# Arabidopsis thaliana Small ribosomal subunit protein eS19x (RPS19C)

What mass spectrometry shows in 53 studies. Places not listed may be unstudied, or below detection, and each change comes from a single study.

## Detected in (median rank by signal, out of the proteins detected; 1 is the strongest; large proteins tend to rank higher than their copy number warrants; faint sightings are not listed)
• embryo [rank 80 of 1900 (1 study)]
• cell suspension culture [rank 360 of 4800 (1 study)]
• rosette [rank 300 of 3100 (4 studies, 88 to 610)]
• mature pollen [rank 420 of 3700 (1 study)]
• whole plant [rank 590 of 4600 (5 studies, 260 to 1300)]
• seedling [rank 590 of 3800 (17 studies, middle half 400 to 1100)]
• seed [rank 790 of 4600 (2 studies, 560 to 1000)]
• seedling (Arabidopsis thaliana with Actinacidiphila bryophytorum) [rank 670 of 2400 (1 study)]
• seedling (Arabidopsis thaliana with Actinacidiphila cocklensis) [rank 680 of 2400 (1 study)]
• leaf [rank 960 of 3100 (6 studies, 410 to 1700)]
• dry seed [rank 910 of 2800 (1 study)]
• cultured cells [rank 1100 of 3500 (3 studies, 940 to 1600)]
• root [rank 1500 of 5700 (6 studies, 170 to 2500)]
• shoot [rank 1800 of 4400 (5 studies, 210 to 4100)]

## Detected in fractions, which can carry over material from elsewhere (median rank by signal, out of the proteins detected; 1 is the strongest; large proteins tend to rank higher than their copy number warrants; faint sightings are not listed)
• leaf, membranes [rank 240 of 2600 (1 study)]
• root, plasma membrane [rank 650 of 4800 (1 study)]
• cultured cells, clathrin-coated vesicles [rank 580 of 3400 (1 study)]

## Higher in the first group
• top1top2 double knockout vs wild type Col-0 [endogenous peptides extracted from leaves of 6-week-old Arabidopsis thaliana plants]: 2.4x (n=3)
• 48 h vs 26 h after imbibition [seeds of Arabidopsis thaliana Col-0]: 1.8x (n=3)

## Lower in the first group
• 72 h vs 48 h after imbibition [seeds of Arabidopsis thaliana Col-0]: 4.8x (n=3)

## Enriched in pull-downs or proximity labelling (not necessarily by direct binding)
• 3HA-FBW2 pull-down in ago1-27 mutant vs Col-0 control [anti-HA immunoprecipitates from Arabidopsis thaliana seedlings]: quantified only in FBW2 in ago1-27 (n=4)
• RPL18 pull-down vs Col-0 control [immunoprecipitates from total extracts of Arabidopsis thaliana seedlings]: quantified only in RPL18 IP (n=2)
• RPL18 pull-down vs Col-0 control [immunoprecipitates from mitochondria-enriched fractions of Arabidopsis thaliana seedlings]: quantified only in RPL18 IP (n=2)